Title: Mus musculus Ras-related protein Rab-5A (Rab5a) (entries 1 to 211 of 423)

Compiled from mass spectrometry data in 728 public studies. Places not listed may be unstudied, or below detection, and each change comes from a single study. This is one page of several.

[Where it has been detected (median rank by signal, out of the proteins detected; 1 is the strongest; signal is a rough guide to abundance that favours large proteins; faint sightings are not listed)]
• nucleus pulposus; no. 100 of 4300 (1 study)
• kidney glomerulus; no. 160 of 8800 (1 study)
• midbrain; no. 290 of 5100 (1 study)
• thymus; no. 390 of 7900 (2 studies, 360 to 420)
• bone marrow; no. 390 of 7600 (2 studies, 340 to 440)
• tendon; no. 300 of 3000 (2 studies, 210 to 390)
• calvarial osteoblasts; no. 400 of 4800 (1 study)
• gonadal adipose tissue; no. 480 of 6400 (1 study)
• large intestine; no. 520 of 7300 (1 study)
• cornea; no. 210 of 1100 (1 study)
• saliva; no. 340 of 2700 (1 study)
• lens fiber cells; no. 320 of 2300 (1 study)
• gastric epithelial cells; no. 560 of 4400 (1 study)
• pancreatic cancer organoids; no. 620 of 5100 (1 study)
• pancreas; no. 730 of 7000 (3 studies, 510 to 1600)
• pancreatic islets; no. 680 of 5700 (6 studies, 420 to 1700)
• small cell lung cancer cells; no. 690 of 5700 (1 study)
• ventral mesencephalon; no. 360 of 1500 (1 study)
• mast cells; no. 760 of 6600 (1 study)
• caudate putamen; no. 360 of 1500 (1 study)
• medial forebrain bundle; no. 360 of 1500 (1 study)
• spinal cord stem cell cultures; no. 670 of 4900 (1 study)
• hippocampal neurons; no. 830 of 7300 (2 studies, 430 to 1200)
• colon (Mus musculus with Citrobacter rodentium); no. 670 of 4700 (1 study)
• hippocampal slice culture; no. 410 of 1800 (1 study)
• forebrain excitatory neurons; no. 690 of 4700 (1 study)
• morula; no. 500 of 2400 (4 studies, 290 to 830)
• cerebral cortex; no. 700 of 4500 (15 studies, middle half 590 to 1200)
• primary neurons; no. 990 of 9200 (1 study)
• neural progenitor cells; no. 660 of 4000 (2 studies, 630 to 700)
• brainstem; no. 740 of 5000 (2 studies, 640 to 840)
• late 2-cell embryo; no. 760 of 5200 (2 studies, 710 to 810)
• Hepa 1-6 cells; no. 840 of 6100 (2 studies, 570 to 1100)
• cecal submucosal edema; no. 490 of 2100 (1 study)
• astrocytes; no. 890 of 6800 (2 studies, 500 to 1300)
• striatum; no. 740 of 4700 (11 studies, middle half 580 to 1300)
• hepatoma cells; no. 1000 of 8600 (1 study)
• hypothalamus; no. 680 of 3900 (9 studies, middle half 480 to 780)
• muscle-tendon junction; no. 640 of 3400 (1 study)
• activated B cells; no. 970 of 7800 (2 studies, 910 to 1000)
• cortex; no. 560 of 2500 (5 studies, 330 to 1200)
• sciatic nerve; no. 640 of 3300 (3 studies, 640 to 1400)
• cerebellum; no. 760 of 4500 (10 studies, middle half 620 to 1100)
• lung fibroblasts; no. 960 of 7100 (1 study)
• gonadal white adipocytes; no. 1000 of 7600 (1 study)
• frontal cortex; no. 750 of 4200 (3 studies, 360 to 960)
• cytotoxic T cells; no. 970 of 6600 (5 studies, 890 to 2200)
• late 1-cell embryo; no. 870 of 5200 (2 studies, 830 to 910)
• intestinal epithelial cells; no. 1000 of 7300 (1 study)
• dorsal root ganglion; no. 1100 of 7600 (2 studies, 830 to 1300)
• medial prefrontal cortex; no. 600 of 2400 (1 study)
• hippocampus; no. 800 of 4200 (44 studies, middle half 430 to 1000)
• cortical neurons; no. 900 of 5100 (8 studies, middle half 690 to 1800)
• thoracic aorta; no. 1100 of 7900 (1 study)
• cultured microglia; no. 1100 of 7000 (1 study)
• pancreatic cancer cells; no. 1100 of 7100 (1 study)
• glomeruli; no. 1300 of 9700 (1 study)
• submandibular gland; no. 820 of 3900 (1 study)
• aorta; no. 840 of 4000 (4 studies, 320 to 1400)
• MII oocytes; no. 970 of 5200 (3 studies, 660 to 1100)
• hematopoietic progenitor cells; no. 1100 of 6600 (1 study)
• dentate gyrus; no. 830 of 3800 (2 studies, 820 to 850)
• sublingual gland; no. 860 of 3900 (1 study)
• kidney tubules; no. 1100 of 6100 (2 studies, 520 to 1600)
• mini-oocytes; no. 1100 of 6000 (1 study)
• spinal cord macrophages; no. 1300 of 8400 (1 study)
• blastocyst; no. 930 of 4300 (4 studies, 790 to 1100)
• germinal vesicle oocytes; no. 870 of 3800 (2 studies, 840 to 900)
• right atrium; no. 1100 of 5500 (2 studies, 830 to 1300)
• thalamus; no. 1000 of 5200 (2 studies, 410 to 1600)
• peritoneal macrophages; no. 1200 of 6800 (1 study)
• brain; no. 990 of 4700 (44 studies, middle half 650 to 1400)
• microglia; no. 1100 of 5600 (10 studies, middle half 860 to 1300)
• left atrium; no. 1100 of 5300 (2 studies, 830 to 1300)
• KP-1 cells; no. 880 of 3600 (1 study)
• corpus callosum; no. 1100 of 5100 (2 studies, 420 to 1700)
• IMG microglial cells; no. 1300 of 7700 (2 studies, 1200 to 1500)
• superior mesenteric artery; no. 750 of 2400 (1 study)
• blood plasma; no. 500 of 1100 (1 study)
• back skin; no. 930 of 3600 (1 study)
• olfactory bulb; no. 940 of 3600 (3 studies, 680 to 1300)
• subcutaneous white adipose tissue; no. 1200 of 6100 (3 studies, 420 to 1700)
• neural retina; no. 1200 of 6200 (2 studies, 990 to 1500)
• forepaw; no. 940 of 3500 (1 study)
• spinal cord; no. 920 of 3400 (4 studies, 590 to 1600)
• C2C12 myotubes; no. 970 of 3700 (4 studies, 610 to 2600)
• stomach; no. 1400 of 7700 (3 studies, 420 to 2200)
• splenic red pulp macrophages; no. 1300 of 6400 (1 study)
• macrophages; no. 1200 of 5500 (2 studies, 410 to 2000)
• forebrain; no. 1100 of 4700 (2 studies, 720 to 1500)
• retina; no. 1000 of 3800 (14 studies, middle half 730 to 1300)
• hippocampal CA pyramidal cell layer; no. 1000 of 3800 (1 study)
• cardiac outflow tract; no. 1300 of 6200 (1 study)
• 8-cell embryo; no. 720 of 1900 (4 studies, 440 to 950)
• bEnd.3 cells; no. 1200 of 5300 (2 studies, 280 to 2100)
• Hoxb8-derived neutrophils; no. 1000 of 3900 (1 study)
• extensor digitorum longus muscle; no. 970 of 3400 (2 studies, 920 to 1000)
• Pfa1 cells; no. 1100 of 4100 (1 study)
• muscle; no. 1000 of 3500 (2 studies, 730 to 1300)
• glomerulus; no. 1100 of 4100 (4 studies, 900 to 1200)
• CGR8 cells; no. 1300 of 6000 (1 study)
• subcutaneous adipose tissue; no. 1400 of 6200 (2 studies, 1300 to 1500)
• LM3 cells; no. 1300 of 5800 (1 study)
• nucleus accumbens; no. 720 of 1700 (4 studies, 340 to 950)
• lung; no. 1300 of 5700 (19 studies, middle half 800 to 1700)
• suprachiasmatic nucleus; no. 690 of 1500 (1 study)
• neural stem cells; no. 1100 of 4000 (3 studies, 750 to 1800)
• Neuro-2a cells; no. 1300 of 5200 (4 studies, 970 to 2300)
• liver-recruited macrophages; no. 1200 of 4600 (1 study)
• heart infarct border zone; no. 970 of 2900 (1 study)
• leukemia stem cells; no. 1400 of 6100 (2 studies, 650 to 2200)
• kidney; no. 1300 of 5200 (22 studies, middle half 900 to 2300)
• brain endothelial cells; no. 1200 of 4300 (5 studies, 930 to 1600)
• 3T3-L1 adipocytes; no. 1000 of 3000 (1 study)
• reticulocytes; no. 840 of 2000 (1 study)
• left ventricle; no. 1300 of 4800 (5 studies, 770 to 1700)
• alveolar macrophages; no. 1200 of 4000 (1 study)
• motor cortex; no. 860 of 2100 (1 study)
• distal colon; no. 1500 of 6000 (1 study)
• oocytes; no. 1100 of 3600 (4 studies, 360 to 1600)
• embryonic fibroblasts; no. 1400 of 5300 (24 studies, middle half 1200 to 1800)
• full-grown oocytes; no. 1100 of 3200 (2 studies, 960 to 1200)
• 4-cell embryo; no. 790 of 1700 (4 studies, 500 to 1200)
• embryonic cerebral cortex; no. 1500 of 6200 (2 studies, 1300 to 1700)
• proximal colon; no. 1500 of 5900 (1 study)
• skeletal muscle fibers; no. 670 of 1200 (2 studies, 370 to 980)
• marginal zone B cells; no. 1300 of 4900 (1 study)
• splenic marginal zone B cells; no. 1300 of 4900 (1 study)
• KPK cells; no. 1200 of 3700 (1 study)
• intestine; no. 1700 of 7600 (3 studies, 1600 to 2600)
• intestinal crypt (Paneth cell-enriched); no. 610 of 1000 (1 study)
• ventral tegmental area; no. 1100 of 3200 (1 study)
• visceral adipose tissue; no. 1600 of 6300 (2 studies, 1400 to 1700)
• skeletal muscle; no. 1200 of 3600 (13 studies, middle half 940 to 1700)
• right ventricle; no. 1400 of 4900 (3 studies, 840 to 1600)
• prefrontal cortex; no. 1500 of 5600 (4 studies, 880 to 2800)
• ileum; no. 1600 of 6100 (1 study)
• cerebrospinal fluid; no. 730 of 1300 (2 studies, 420 to 1000)
• primary hepatocytes; no. 1400 of 4900 (2 studies, 880 to 1900)
• soleus muscle; no. 1300 of 4200 (7 studies, 770 to 1600)
• intestinal smooth muscle; no. 630 of 960 (1 study)
• pancreatic epithelial cells; no. 1500 of 5400 (1 study)
• tenocytes; no. 1600 of 6200 (1 study)
• cultured hippocampal neurons; no. 1400 of 4400 (1 study)
• spleen; no. 1700 of 6600 (11 studies, middle half 650 to 2500)
• dentate gyrus granule cell layer; no. 1300 of 3700 (1 study)
• Purkinje cells; no. 1100 of 2600 (1 study)
• GT1-7 cells; no. 1300 of 3700 (1 study)
• spleen B cells; no. 1600 of 5900 (2 studies, 640 to 2600)
• neuroblastoma tumor; no. 1900 of 8200 (2 studies, 1700 to 2100)
• heart; no. 1400 of 4400 (22 studies, middle half 990 to 2100)
• bone marrow-derived macrophages; no. 1400 of 4300 (12 studies, middle half 1200 to 2000)
• small intestine epithelium; no. 1400 of 4200 (2 studies, 700 to 2000)
• embryonic stem cells; no. 1500 of 5000 (23 studies, middle half 1100 to 2100)
• colon; no. 1300 of 3900 (9 studies, middle half 680 to 1600)
• metaphase II oocytes; no. 860 of 1600 (1 study)
• triceps brachii muscle; no. 950 of 2000 (1 study)
• circle of Willis; no. 1300 of 4000 (1 study)
• Paneth cells (Mus musculus with Salmonella enterica); no. 1400 of 4600 (1 study)
• liver endothelial cells; no. 1400 of 4100 (1 study)
• embryo; no. 1600 of 5400 (2 studies, 720 to 2400)
• mixed forebrain culture; no. 1300 of 3300 (1 study)
• inhibitory forebrain neurons; no. 1300 of 3800 (1 study)
• cortical projection neurons; no. 830 of 1400 (1 study)
• Hoxb8-derived macrophages; no. 1600 of 5100 (2 studies, 1300 to 1800)
• Paneth cells; no. 1500 of 4600 (1 study)
• EpH4 cells; no. 940 of 1800 (1 study)
• RAW264.7 cells (Mus musculus with Streptococcus suis); no. 1200 of 2800 (1 study)
• cortical GFP-negative cells; no. 1400 of 3900 (2 studies, 1100 to 1700)
• jejunum; no. 1800 of 6700 (2 studies, 1300 to 2300)
• bone marrow-derived macrophages (Mus musculus with Mycobacterium avium); no. 1000 of 2100 (1 study)
• prostate; no. 1300 of 3100 (2 studies, 560 to 1900)
• diaphragm; no. 1800 of 6100 (1 study)
• cortical cultures; no. 1500 of 4200 (1 study)
• 1-cell embryo; no. 1000 of 2000 (2 studies, 870 to 1200)
• small intestine; no. 1800 of 6000 (2 studies, 900 to 2600)
• granulosa cells; no. 1300 of 3200 (1 study)
• cardiac endothelial cells; no. 1100 of 2100 (1 study)
• brown adipose tissue; no. 1500 of 4500 (10 studies, middle half 970 to 1600)
• muscle stem cells; no. 1800 of 5900 (2 studies, 450 to 3100)
• gastrocnemius muscle; no. 1300 of 3400 (5 studies, 850 to 2100)
• lens; no. 1300 of 3100 (2 studies, 1100 to 1500)
• pericytes; no. 1600 of 5000 (1 study)
• cone photoreceptors; no. 780 of 1100 (1 study)
• skin; no. 1200 of 2600 (4 studies, 1000 to 1400)
• neocortex; no. 1700 of 5100 (1 study)
• bone marrow-derived dendritic cells (Mus musculus with Murine coronavirus); no. 1200 of 2600 (1 study)
• trachea; no. 840 of 1300 (1 study)
• γδT17 cells; no. 1800 of 6100 (1 study)
• lymph node fibroblastic reticular cells; no. 1200 of 2800 (1 study)
• cortical astrocytes; no. 1500 of 3900 (2 studies, 620 to 2300)
• liver; no. 1700 of 5200 (71 studies, middle half 1400 to 2100)
• podocytes; no. 1800 of 5500 (2 studies, 1300 to 2300)
• NIH-3T3 cells; no. 1700 of 4900 (7 studies, 1000 to 3400)
• 2-cell embryo; no. 1100 of 1800 (2 studies, 930 to 1200)
• mesangial cells; no. 1400 of 3500 (1 study)
• BV-2 cells; no. 1900 of 6100 (4 studies, 1400 to 2500)
• spermatocytes; no. 2100 of 7000 (1 study)
• glomerular endothelial cells; no. 1600 of 4000 (1 study)
• peritoneal mast cells; no. 1700 of 4700 (1 study)
• cardiomyocytes; no. 1600 of 3900 (2 studies, 1200 to 1900)
• cerebral microvessels; no. 1200 of 2300 (1 study)
• cancer-associated fibroblasts; no. 1900 of 5500 (1 study)
• T cells; no. 2100 of 6800 (2 studies, 2000 to 2100)
• hepatocytes; no. 1600 of 3900 (5 studies, 390 to 3700)
• flexor digitorum brevis muscle; no. 1000 of 1700 (1 study)
• primary myoblasts; no. 1800 of 5000 (2 studies, 1700 to 1900)
• cortical cultures (Mus musculus with Human alphaherpesvirus 1); no. 1600 of 4100 (1 study)
• pancreatic ductal adenocarcinoma xenograft (Homo sapiens with Mus musculus); no. 1400 of 2800 (1 study)
• MEF cells; no. 1900 of 5100 (1 study)
• colon epithelium (Mus musculus with Citrobacter rodentium); no. 2100 of 6300 (1 study)